# LOC547729 (beta-glucosidase) in Glycine max

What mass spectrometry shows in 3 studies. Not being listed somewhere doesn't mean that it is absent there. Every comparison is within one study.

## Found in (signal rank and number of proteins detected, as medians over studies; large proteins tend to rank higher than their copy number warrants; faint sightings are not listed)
leaf; rank 1400 of 7200 (1 study)
radicle; rank 1200 of 3100 (1 study)
alternative protein food; rank 2500 of 4300 (1 study)